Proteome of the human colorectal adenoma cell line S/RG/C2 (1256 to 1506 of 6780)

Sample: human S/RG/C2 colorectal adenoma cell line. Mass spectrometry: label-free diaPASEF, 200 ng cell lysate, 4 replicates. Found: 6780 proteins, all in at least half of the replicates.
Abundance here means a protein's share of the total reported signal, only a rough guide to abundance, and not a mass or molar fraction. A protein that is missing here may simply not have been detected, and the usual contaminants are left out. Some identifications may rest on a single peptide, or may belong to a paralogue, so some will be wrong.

| Rank | Gene | Accession | Description | Share (%) | Detected in |
| --- | --- | --- | --- | --- | --- |
| 1256 | SERPINB1 | P30740 | Leukocyte elastase inhibitor | 0.015 | 4/4 |
| 1257 | NDRG1 | Q92597 | Protein NDRG1 | 0.015 | 4/4 |
| 1258 | TECR | Q9NZ01 | Very-long-chain enoyl-CoA reductase | 0.015 | 4/4 |
| 1259 | GTF2A1 | P52655 | Transcription initiation factor IIA subunit 1 | 0.015 | 4/4 |
| 1260 | LAP3 | P28838 | Cytosol aminopeptidase | 0.015 | 4/4 |
| 1261 | VBP1 | P61758 | Prefoldin subunit 3 | 0.015 | 4/4 |
| 1262 | SERPINH1 | P50454 | Serpin H1 | 0.015 | 4/4 |
| 1263 | SAR1A | Q9NR31 | Small COPII coat GTPase SAR1A | 0.015 | 4/4 |
| 1264 | EIF3K | Q9UBQ5 | Eukaryotic translation initiation factor 3 subunit K | 0.015 | 4/4 |
| 1265 | SNRPB2 | P08579 | U2 small nuclear ribonucleoprotein B'' | 0.015 | 4/4 |
| 1266 | UBQLN4 | Q9NRR5 | Ubiquilin-4 | 0.014 | 4/4 |
| 1267 | NDUFAF4 | Q9P032 | NADH dehydrogenase [ubiquinone] 1 alpha subcomplex assembly factor 4 | 0.014 | 4/4 |
| 1268 | CD151 | P48509 | CD151 antigen | 0.014 | 4/4 |
| 1269 | GIGYF2 | Q6Y7W6 | GRB10-interacting GYF protein 2 | 0.014 | 4/4 |
| 1270 | EML4 | Q9HC35 | Echinoderm microtubule-associated protein-like 4 | 0.014 | 4/4 |
| 1271 | POLR2D | O15514 | DNA-directed RNA polymerase II subunit RPB4 | 0.014 | 4/4 |
| 1272 | BLMH | Q13867 | Bleomycin hydrolase | 0.014 | 4/4 |
| 1273 | RCC1 | P18754 | Regulator of chromosome condensation | 0.014 | 4/4 |
| 1274 | MYO1C | O00159 | Unconventional myosin-Ic | 0.014 | 4/4 |
| 1275 | ENDOD1 | O94919 | Endonuclease domain-containing 1 protein | 0.014 | 4/4 |
| 1276 | CTBP1 | Q13363 | C-terminal-binding protein 1 | 0.014 | 4/4 |
| 1277 | GCC2 | Q8IWJ2 | GRIP and coiled-coil domain-containing protein 2 | 0.014 | 4/4 |
| 1278 | MTHFD1 | P11586 | C-1-tetrahydrofolate synthase, cytoplasmic | 0.014 | 4/4 |
| 1279 | PIGR | P01833 | Polymeric immunoglobulin receptor | 0.014 | 4/4 |
| 1280 | ACP2 | P11117 | Lysosomal acid phosphatase | 0.014 | 4/4 |
| 1281 | GSKIP | Q9P0R6 | GSK3B-interacting protein | 0.014 | 4/4 |
| 1282 | ERLIN1 | O75477 | Erlin-1 | 0.014 | 4/4 |
| 1283 | PCCA | P05165 | Propionyl-CoA carboxylase alpha chain, mitochondrial | 0.014 | 4/4 |
| 1284 | RPL19 | P84098 | Large ribosomal subunit protein eL19 | 0.014 | 4/4 |
| 1285 | GTF2F1 | P35269 | General transcription factor IIF subunit 1 | 0.014 | 4/4 |
| 1286 | RPL29 | P47914 | Large ribosomal subunit protein eL29 | 0.014 | 4/4 |
| 1287 | HEPH | Q9BQS7 | Hephaestin | 0.014 | 4/4 |
| 1288 | ATP6V1F | Q16864 | V-type proton ATPase subunit F | 0.014 | 4/4 |
| 1289 | H1-10 | Q92522 | Histone H1.10 | 0.014 | 4/4 |
| 1290 | SUMO2 | P61956 | Small ubiquitin-related modifier 2 | 0.014 | 4/4 |
| 1291 | PLPBP | O94903 | Pyridoxal phosphate homeostasis protein | 0.014 | 4/4 |
| 1292 | CRYL1 | Q9Y2S2 | Lambda-crystallin homolog | 0.014 | 4/4 |
| 1293 | QARS1 | P47897 | Glutamine--tRNA ligase | 0.014 | 4/4 |
| 1294 | FLNA | P21333 | Filamin-A | 0.014 | 4/4 |
| 1295 | SEC22B | O75396 | Vesicle-trafficking protein SEC22b | 0.014 | 4/4 |
| 1296 | AGPS | O00116 | Alkyldihydroxyacetonephosphate synthase, peroxisomal | 0.014 | 4/4 |
| 1297 | NBL1 | P41271 | Neuroblastoma suppressor of tumorigenicity 1 | 0.014 | 4/4 |
| 1298 | MRPL17 | Q9NRX2 | Large ribosomal subunit protein bL17m | 0.014 | 4/4 |
| 1299 | FLOT2 | Q14254 | Flotillin-2 | 0.014 | 4/4 |
| 1300 | NDUFA7 | O95182 | NADH dehydrogenase [ubiquinone] 1 alpha subcomplex subunit 7 | 0.014 | 4/4 |
| 1301 | NHP2 | Q9NX24 | H/ACA ribonucleoprotein complex subunit 2 | 0.014 | 4/4 |
| 1302 | SAP30BP | Q9UHR5 | SAP30-binding protein | 0.014 | 4/4 |
| 1303 | NUFIP2 | Q7Z417 | FMR1-interacting protein NUFIP2 | 0.014 | 4/4 |
| 1304 | GUSB | P08236 | Beta-glucuronidase | 0.014 | 4/4 |
| 1305 | ERLIN2 | O94905 | Erlin-2 | 0.014 | 4/4 |
| 1306 | FASN | P49327 | Fatty acid synthase | 0.014 | 4/4 |
| 1307 | HTATSF1 | O43719 | 17S U2 SnRNP complex component HTATSF1 | 0.014 | 4/4 |
| 1308 | GRN | P28799 | Progranulin | 0.014 | 4/4 |
| 1309 | FLOT1 | O75955 | Flotillin-1 | 0.014 | 4/4 |
| 1310 | TXLNA | P40222 | Alpha-taxilin | 0.014 | 4/4 |
| 1311 | PAG1 | Q9NWQ8 | Phosphoprotein associated with glycosphingolipid-enriched microdomains 1 | 0.014 | 4/4 |
| 1312 | CRB3 | Q9BUF7 | Protein crumbs homolog 3 | 0.014 | 4/4 |
| 1313 | TPP2 | P29144 | Tripeptidyl-peptidase 2 | 0.014 | 4/4 |
| 1314 | SEC61B | P60468 | Protein transport protein Sec61 subunit beta | 0.014 | 4/4 |
| 1315 | TJP1 | Q07157 | Tight junction protein 1 | 0.014 | 4/4 |
| 1316 | NUDT21 | O43809 | Cleavage and polyadenylation specificity factor subunit 5 | 0.014 | 4/4 |
| 1317 | GLCE | O94923 | D-glucuronyl C5-epimerase | 0.014 | 4/4 |
| 1318 | NDUFB9 | Q9Y6M9 | NADH dehydrogenase [ubiquinone] 1 beta subcomplex subunit 9 | 0.014 | 4/4 |
| 1319 | POLR2J | P52435 | DNA-directed RNA polymerase II subunit RPB11-a | 0.014 | 4/4 |
| 1320 | CD2BP2 | O95400 | CD2 antigen cytoplasmic tail-binding protein 2 | 0.014 | 4/4 |
| 1321 | PAK1 | Q13153 | Serine/threonine-protein kinase PAK 1 | 0.014 | 4/4 |
| 1322 | MAPK1 | P28482 | Mitogen-activated protein kinase 1 | 0.014 | 4/4 |
| 1323 | BCAS2 | O75934 | Pre-mRNA-splicing factor SPF27 | 0.014 | 4/4 |
| 1324 | CAPN6 | Q9Y6Q1 | Calpain-6 | 0.014 | 4/4 |
| 1325 | AKR1A1 | P14550 | Aldo-keto reductase family 1 member A1 | 0.014 | 4/4 |
| 1326 | ME2 | P23368 | NAD-dependent malic enzyme, mitochondrial | 0.014 | 4/4 |
| 1327 | EIF2S2 | P20042 | Eukaryotic translation initiation factor 2 subunit 2 | 0.014 | 4/4 |
| 1328 | PAICS | P22234 | Bifunctional phosphoribosylaminoimidazole carboxylase/phosphoribosylaminoimidazole succinocarboxamide synthetase | 0.014 | 4/4 |
| 1329 | DNM1L | O00429 | Dynamin-1-like protein | 0.014 | 4/4 |
| 1330 | NAGA | P17050 | Alpha-N-acetylgalactosaminidase | 0.014 | 4/4 |
| 1331 | EIF4E | P06730 | Eukaryotic translation initiation factor 4E | 0.014 | 4/4 |
| 1332 | SUMF2 | Q8NBJ7 | Inactive C-alpha-formylglycine-generating enzyme 2 | 0.014 | 4/4 |
| 1333 | SLC7A1 | P30825 | High affinity cationic amino acid transporter 1 | 0.014 | 4/4 |
| 1334 | ACADS | P16219 | Short-chain specific acyl-CoA dehydrogenase, mitochondrial | 0.014 | 4/4 |
| 1335 | KIAA0319L | Q8IZA0 | Dyslexia-associated protein KIAA0319-like protein | 0.014 | 4/4 |
| 1336 | CRYBG1 | Q9Y4K1 | Beta/gamma crystallin domain-containing protein 1 | 0.014 | 4/4 |
| 1337 | MAPK1IP1L | Q8NDC0 | MAPK-interacting and spindle-stabilizing protein-like | 0.014 | 4/4 |
| 1338 | PCYT2 | Q99447 | Ethanolamine-phosphate cytidylyltransferase | 0.014 | 4/4 |
| 1339 | CD59 | P13987 | CD59 glycoprotein | 0.014 | 4/4 |
| 1340 | OSTF1 | Q92882 | Osteoclast-stimulating factor 1 | 0.014 | 4/4 |
| 1341 | PLCB3 | Q01970 | 1-phosphatidylinositol 4,5-bisphosphate phosphodiesterase beta-3 | 0.014 | 4/4 |
| 1342 | PSMB1 | P20618 | Proteasome subunit beta type-1 | 0.014 | 4/4 |
| 1343 | PFKFB2 | O60825 | 6-phosphofructo-2-kinase/fructose-2,6-bisphosphatase 2 | 0.014 | 4/4 |
| 1344 | CAPN1 | P07384 | Calpain-1 catalytic subunit | 0.013 | 4/4 |
| 1345 | HDGFL2 | Q7Z4V5 | Hepatoma-derived growth factor-related protein 2 | 0.013 | 4/4 |
| 1346 | CAPN5 | O15484 | Calpain-5 | 0.013 | 4/4 |
| 1347 | ITFG1 | Q8TB96 | T-cell immunomodulatory protein | 0.013 | 4/4 |
| 1348 | CORO2A | Q92828 | Coronin-2A | 0.013 | 4/4 |
| 1349 | GDF15 | Q99988 | Growth/differentiation factor 15 | 0.013 | 4/4 |
| 1350 | ESYT1 | Q9BSJ8 | Extended synaptotagmin-1 | 0.013 | 4/4 |
| 1351 | GUCY2C | P25092 | Guanylyl cyclase C | 0.013 | 4/4 |
| 1352 | KARS1 | Q15046 | Lysine--tRNA ligase | 0.013 | 4/4 |
| 1353 | AP1B1 | Q10567 | AP-1 complex subunit beta-1 | 0.013 | 4/4 |
| 1354 | VPS37C | A5D8V6 | Vacuolar protein sorting-associated protein 37C | 0.013 | 4/4 |
| 1355 | PRPF19 | Q9UMS4 | Pre-mRNA-processing factor 19 | 0.013 | 4/4 |
| 1356 | PTPRA | P18433 | Receptor-type tyrosine-protein phosphatase alpha | 0.013 | 4/4 |
| 1357 | COPB2 | P35606 | Coatomer subunit beta' | 0.013 | 4/4 |
| 1358 | LAMTOR5 | O43504 | Ragulator complex protein LAMTOR5 | 0.013 | 4/4 |
| 1359 | TRIP11 | Q15643 | Thyroid receptor-interacting protein 11 | 0.013 | 4/4 |
| 1360 | TCERG1 | O14776 | Transcription elongation regulator 1 | 0.013 | 4/4 |
| 1361 | CEACAM6 | P40199 | Cell adhesion molecule CEACAM6 | 0.013 | 4/4 |
| 1362 | USO1 | O60763 | General vesicular transport factor p115 | 0.013 | 4/4 |
| 1363 | BDH1 | Q02338 | D-beta-hydroxybutyrate dehydrogenase, mitochondrial | 0.013 | 4/4 |
| 1364 | CHMP1A | Q9HD42 | Charged multivesicular body protein 1a | 0.013 | 4/4 |
| 1365 | HP1BP3 | Q5SSJ5 | Heterochromatin protein 1-binding protein 3 | 0.013 | 4/4 |
| 1366 | SLC5A1 | P13866 | Sodium/glucose cotransporter 1 | 0.013 | 4/4 |
| 1367 | USP5 | P45974 | Ubiquitin carboxyl-terminal hydrolase 5 | 0.013 | 4/4 |
| 1368 | CPNE3 | O75131 | Copine-3 | 0.013 | 4/4 |
| 1369 | SRPRB | Q9Y5M8 | Signal recognition particle receptor subunit beta | 0.013 | 4/4 |
| 1370 | C11orf54 | Q9H0W9 | Ester hydrolase C11orf54 | 0.013 | 4/4 |
| 1371 | SS18 | Q15532 | Protein SSXT | 0.013 | 4/4 |
| 1372 | ADH5 | P11766 | Alcohol dehydrogenase class-3 | 0.013 | 4/4 |
| 1373 | SLC1A4 | P43007 | Neutral amino acid transporter A | 0.013 | 4/4 |
| 1374 | PRUNE2 | Q8WUY3 | Protein prune homolog 2 | 0.013 | 4/4 |
| 1375 | CHCHD5 | Q9BSY4 | Coiled-coil-helix-coiled-coil-helix domain-containing protein 5 | 0.013 | 4/4 |
| 1376 | ST6GALNAC1 | Q9NSC7 | Alpha-N-acetylgalactosaminide alpha-2,6-sialyltransferase 1 | 0.013 | 4/4 |
| 1377 | PACSIN2 | Q9UNF0 | Protein kinase C and casein kinase substrate in neurons protein 2 | 0.013 | 4/4 |
| 1378 | NDUFA6 | P56556 | NADH dehydrogenase [ubiquinone] 1 alpha subcomplex subunit 6 | 0.013 | 4/4 |
| 1379 | CD55 | P08174 | Complement decay-accelerating factor | 0.013 | 4/4 |
| 1380 | ABAT | P80404 | 4-aminobutyrate aminotransferase, mitochondrial | 0.013 | 4/4 |
| 1381 | HSD17B10 | Q99714 | 3-hydroxyacyl-CoA dehydrogenase type-2 | 0.013 | 4/4 |
| 1382 | EIF3H | O15372 | Eukaryotic translation initiation factor 3 subunit H | 0.013 | 4/4 |
| 1383 | ITPA | Q9BY32 | Inosine triphosphate pyrophosphatase | 0.013 | 4/4 |
| 1384 | DDX1 | Q92499 | ATP-dependent RNA helicase DDX1 | 0.013 | 4/4 |
| 1385 | RANBP3 | Q9H6Z4 | Ran-binding protein 3 | 0.013 | 4/4 |
| 1386 | FAM98B | Q52LJ0 | Protein FAM98B | 0.013 | 4/4 |
| 1387 | NSUN2 | Q08J23 | RNA cytosine C(5)-methyltransferase NSUN2 | 0.013 | 4/4 |
| 1388 | SP100 | P23497 | Nuclear autoantigen Sp-100 | 0.013 | 4/4 |
| 1389 | BLOC1S3 | Q6QNY0 | Biogenesis of lysosome-related organelles complex 1 subunit 3 | 0.013 | 4/4 |
| 1390 | ADSS2 | P30520 | Adenylosuccinate synthetase isozyme 2 | 0.013 | 4/4 |
| 1391 | ACE2 | Q9BYF1 | Angiotensin-converting enzyme 2 | 0.013 | 4/4 |
| 1392 | B3GNT2 | Q9NY97 | N-acetyllactosaminide beta-1,3-N-acetylglucosaminyltransferase 2 | 0.013 | 4/4 |
| 1393 | CTSA | P10619 | Lysosomal protective protein | 0.013 | 4/4 |
| 1394 | BLOC1S5 | Q8TDH9 | Biogenesis of lysosome-related organelles complex 1 subunit 5 | 0.013 | 4/4 |
| 1395 | ANXA5 | P08758 | Annexin A5 | 0.013 | 4/4 |
| 1396 | NOL3 | O60936 | Nucleolar protein 3 | 0.013 | 4/4 |
| 1397 | GALNT2 | Q10471 | Polypeptide N-acetylgalactosaminyltransferase 2 | 0.013 | 4/4 |
| 1398 | TNFRSF11A | Q9Y6Q6 | Tumor necrosis factor receptor superfamily member 11A | 0.013 | 4/4 |
| 1399 | TARDBP | Q13148 | TAR DNA-binding protein 43 | 0.013 | 4/4 |
| 1400 | STK39 | Q9UEW8 | STE20/SPS1-related proline-alanine-rich protein kinase | 0.013 | 4/4 |
| 1401 | BNIP3L | O60238 | BCL2/adenovirus E1B 19 kDa protein-interacting protein 3-like | 0.013 | 4/4 |
| 1402 | ARF6 | P62330 | ADP-ribosylation factor 6 | 0.013 | 4/4 |
| 1403 | FAHD1 | Q6P587 | Oxaloacetate tautomerase FAHD1, mitochondrial | 0.013 | 4/4 |
| 1404 | SELENOF | O60613 | Selenoprotein F | 0.013 | 4/4 |
| 1405 | CBFB | Q13951 | Core-binding factor subunit beta | 0.013 | 4/4 |
| 1406 | SLC30A1 | Q9Y6M5 | Proton-coupled zinc antiporter SLC30A1 | 0.013 | 4/4 |
| 1407 | PPP2R1A | P30153 | Serine/threonine-protein phosphatase 2A 65 kDa regulatory subunit A alpha isoform | 0.013 | 4/4 |
| 1408 | CEACAM1 | P13688 | Cell adhesion molecule CEACAM1 | 0.013 | 4/4 |
| 1409 | ARL8B | Q9NVJ2 | ADP-ribosylation factor-like protein 8B | 0.013 | 4/4 |
| 1410 | MRPS7 | Q9Y2R9 | Small ribosomal subunit protein uS7m | 0.013 | 4/4 |
| 1411 | SH3GL1 | Q99961 | Endophilin-A2 | 0.013 | 4/4 |
| 1412 | PNN | Q9H307 | Pinin | 0.013 | 4/4 |
| 1413 | MED29 | Q9NX70 | Mediator of RNA polymerase II transcription subunit 29 | 0.013 | 4/4 |
| 1414 | SNRPA | P09012 | U1 small nuclear ribonucleoprotein A | 0.013 | 4/4 |
| 1415 | MAPRE1 | Q15691 | Microtubule-associated protein RP/EB family member 1 | 0.012 | 4/4 |
| 1416 | RPL18A | Q02543 | Large ribosomal subunit protein eL20 | 0.012 | 4/4 |
| 1417 | HNRNPUL1 | Q9BUJ2 | Heterogeneous nuclear ribonucleoprotein U-like protein 1 | 0.012 | 4/4 |
| 1418 | ASPH | Q12797 | Aspartyl/asparaginyl beta-hydroxylase | 0.012 | 4/4 |
| 1419 | UVRAG | Q9P2Y5 | UV radiation resistance-associated gene protein | 0.012 | 2/4 |
| 1420 | TOR1AIP1 | Q5JTV8 | Torsin-1A-interacting protein 1 | 0.012 | 4/4 |
| 1421 | RPN2 | P04844 | Dolichyl-diphosphooligosaccharide--protein glycosyltransferase subunit 2 | 0.012 | 4/4 |
| 1422 | MRPL23 | Q16540 | Large ribosomal subunit protein uL23m | 0.012 | 4/4 |
| 1423 | UFC1 | Q9Y3C8 | Ubiquitin-fold modifier-conjugating enzyme 1 | 0.012 | 4/4 |
| 1424 | SHTN1 | A0MZ66 | Shootin-1 | 0.012 | 4/4 |
| 1425 | IRGQ | Q8WZA9 | Immunity-related GTPase family Q protein | 0.012 | 4/4 |
| 1426 | NAP1L4 | Q99733 | Nucleosome assembly protein 1-like 4 | 0.012 | 4/4 |
| 1427 | SRRT | Q9BXP5 | Serrate RNA effector molecule homolog | 0.012 | 4/4 |
| 1428 | TAPBP | O15533 | Tapasin | 0.012 | 4/4 |
| 1429 | PODXL | O00592 | Podocalyxin | 0.012 | 4/4 |
| 1430 | PLS3 | P13797 | Plastin-3 | 0.012 | 4/4 |
| 1431 | BLVRB | P30043 | Flavin reductase (NADPH) | 0.012 | 4/4 |
| 1432 | EFNB2 | P52799 | Ephrin-B2 | 0.012 | 4/4 |
| 1433 | DLG1 | Q12959 | Disks large homolog 1 | 0.012 | 4/4 |
| 1434 | TRA2B | P62995 | Transformer-2 protein homolog beta | 0.012 | 4/4 |
| 1435 | AK4 | P27144 | Adenylate kinase 4, mitochondrial | 0.012 | 4/4 |
| 1436 | C9orf78 | Q9NZ63 | Splicing factor C9orf78 | 0.012 | 4/4 |
| 1437 | TMPRSS2 | O15393 | Transmembrane protease serine 2 | 0.012 | 4/4 |
| 1438 | CPPED1 | Q9BRF8 | Serine/threonine-protein phosphatase CPPED1 | 0.012 | 4/4 |
| 1439 | EIF3F | O00303 | Eukaryotic translation initiation factor 3 subunit F | 0.012 | 4/4 |
| 1440 | ECHS1 | P30084 | Enoyl-CoA hydratase, mitochondrial | 0.012 | 4/4 |
| 1441 | RNF181 | Q9P0P0 | E3 ubiquitin-protein ligase RNF181 | 0.012 | 4/4 |
| 1442 | SLC44A1 | Q8WWI5 | Choline transporter-like protein 1 | 0.012 | 4/4 |
| 1443 | CUX1 | P39880 | Homeobox protein cut-like 1 | 0.012 | 4/4 |
| 1444 | SREK1 | Q8WXA9 | Splicing regulatory glutamine/lysine-rich protein 1 | 0.012 | 4/4 |
| 1445 | ZPR1 | O75312 | Zinc finger protein ZPR1 | 0.012 | 4/4 |
| 1446 | UQCC3 | Q6UW78 | Ubiquinol-cytochrome-c reductase complex assembly factor 3 | 0.012 | 4/4 |
| 1447 | PARP1 | P09874 | Poly [ADP-ribose] polymerase 1 | 0.012 | 4/4 |
| 1448 | ALDOC | P09972 | Fructose-bisphosphate aldolase C | 0.012 | 4/4 |
| 1449 | TP53BP1 | Q12888 | TP53-binding protein 1 | 0.012 | 4/4 |
| 1450 | SLC25A13 | Q9UJS0 | Electrogenic aspartate/glutamate antiporter SLC25A13, mitochondrial | 0.012 | 4/4 |
| 1451 | RAB32 | Q13637 | Ras-related protein Rab-32 | 0.012 | 4/4 |
| 1452 | FBLIM1 | Q8WUP2 | Filamin-binding LIM protein 1 | 0.012 | 4/4 |
| 1453 | TMT1B | Q6UX53 | Thiol S-methyltransferase TMT1B | 0.012 | 4/4 |
| 1454 | STXBP3 | O00186 | Syntaxin-binding protein 3 | 0.012 | 4/4 |
| 1455 | PDLIM5 | Q96HC4 | PDZ and LIM domain protein 5 | 0.012 | 4/4 |
| 1456 | SLC12A7 | Q9Y666 | Solute carrier family 12 member 7 | 0.012 | 4/4 |
| 1457 | TMBIM1 | Q969X1 | Protein lifeguard 3 | 0.012 | 4/4 |
| 1458 | HPRT1 | P00492 | Hypoxanthine-guanine phosphoribosyltransferase | 0.012 | 4/4 |
| 1459 | PON2 | A0A0J9YXF2 | Paraoxonase | 0.012 | 4/4 |
| 1460 | TM7SF3 | Q9NS93 | Transmembrane 7 superfamily member 3 | 0.012 | 4/4 |
| 1461 | VAV3 | E9PMJ5 | Vav guanine nucleotide exchange factor 3 | 0.012 | 4/4 |
| 1462 | RARS1 | P54136 | Arginine--tRNA ligase, cytoplasmic | 0.012 | 4/4 |
| 1463 | FIS1 | Q9Y3D6 | Mitochondrial fission 1 protein | 0.012 | 4/4 |
| 1464 | VPS35 | Q96QK1 | Vacuolar protein sorting-associated protein 35 | 0.012 | 4/4 |
| 1465 | CLPX | O76031 | ATP-dependent clpX-like chaperone, mitochondrial | 0.012 | 4/4 |
| 1466 | RPS17 | P08708 | Small ribosomal subunit protein eS17 | 0.012 | 4/4 |
| 1467 | GTF2I | P78347 | General transcription factor II-I | 0.012 | 4/4 |
| 1468 | EPHX1 | P07099 | Epoxide hydrolase 1 | 0.012 | 4/4 |
| 1469 | CNPY3 | Q9BT09 | Protein canopy homolog 3 | 0.012 | 4/4 |
| 1470 | COPE | O14579 | Coatomer subunit epsilon | 0.012 | 4/4 |
| 1471 | ATP5IF1 | Q9UII2 | ATPase inhibitor, mitochondrial | 0.012 | 4/4 |
| 1472 | PRKCA | P17252 | Protein kinase C alpha type | 0.012 | 4/4 |
| 1473 | PHPT1 | Q9NRX4 | 14 kDa phosphohistidine phosphatase | 0.012 | 4/4 |
| 1474 | LSM6 | P62312 | U6 snRNA-associated Sm-like protein LSm6 | 0.012 | 4/4 |
| 1475 | CAPZA2 | P47755 | F-actin-capping protein subunit alpha-2 | 0.012 | 4/4 |
| 1476 | ILVBL | A1L0T0 | 2-hydroxyacyl-CoA lyase 2 | 0.012 | 4/4 |
| 1477 | ATP6V1G1 | O75348 | V-type proton ATPase subunit G 1 | 0.012 | 4/4 |
| 1478 | ATP5MK | Q96IX5 | ATP synthase F(0) complex subunit k, mitochondrial | 0.012 | 4/4 |
| 1479 | UBE2V2 | Q15819 | Ubiquitin-conjugating enzyme E2 variant 2 | 0.012 | 4/4 |
| 1480 | COPZ1 | P61923 | Coatomer subunit zeta-1 | 0.012 | 4/4 |
| 1481 | GOLGA4 | Q13439 | Golgin subfamily A member 4 | 0.012 | 4/4 |
| 1482 | AFDN | P55196 | Afadin | 0.012 | 4/4 |
| 1483 | ASNS | P08243 | Asparagine synthetase [glutamine-hydrolyzing] | 0.012 | 4/4 |
| 1484 | RPS27L | Q71UM5 | Ribosomal protein eS27-like | 0.012 | 4/4 |
| 1485 | GMFB | P60983 | Glia maturation factor beta | 0.012 | 4/4 |
| 1486 | BORCS5 | Q969J3 | BLOC-1-related complex subunit 5 | 0.012 | 4/4 |
| 1487 | SF3B6 | Q9Y3B4 | Splicing factor 3B subunit 6 | 0.012 | 4/4 |
| 1488 | HSDL2 | Q6YN16 | Hydroxysteroid dehydrogenase-like protein 2 | 0.012 | 4/4 |
| 1489 | NSF | P46459 | Vesicle-fusing ATPase | 0.012 | 4/4 |
| 1490 | HEXIM1 | O94992 | Protein HEXIM1 | 0.012 | 4/4 |
| 1491 | GGCT | O75223 | Gamma-glutamylcyclotransferase | 0.012 | 4/4 |
| 1492 | RBM8A | Q9Y5S9 | RNA-binding protein 8A | 0.012 | 4/4 |
| 1493 | RPL28 | P46779 | Large ribosomal subunit protein eL28 | 0.012 | 4/4 |
| 1494 | RBMX | P38159 | RNA-binding motif protein, X chromosome | 0.012 | 4/4 |
| 1495 | GALNT1 | Q10472 | Polypeptide N-acetylgalactosaminyltransferase 1 | 0.012 | 4/4 |
| 1496 | SVIP | Q8NHG7 | Small VCP/p97-interacting protein | 0.012 | 4/4 |
| 1497 | EIF3C | Q99613 | Eukaryotic translation initiation factor 3 subunit C | 0.012 | 4/4 |
| 1498 | SERPINB6 | P35237 | Serpin B6 | 0.012 | 4/4 |
| 1499 | TMED10 | P49755 | Transmembrane emp24 domain-containing protein 10 | 0.012 | 4/4 |
| 1500 | CORO1C | Q9ULV4 | Coronin-1C | 0.012 | 4/4 |
| 1501 | FKBP4 | Q02790 | Peptidyl-prolyl cis-trans isomerase FKBP4 | 0.011 | 4/4 |
| 1502 | RNH1 | P13489 | Ribonuclease inhibitor | 0.011 | 4/4 |
| 1503 | ENDOG | Q14249 | Endonuclease G, mitochondrial | 0.011 | 4/4 |
| 1504 | BOD1L1 | Q8NFC6 | Biorientation of chromosomes in cell division protein 1-like 1 | 0.011 | 4/4 |
| 1505 | ACADVL | P49748 | Very long-chain specific acyl-CoA dehydrogenase, mitochondrial | 0.011 | 4/4 |
| 1506 | TAF9 | Q16594 | Transcription initiation factor TFIID subunit 9 | 0.011 | 4/4 |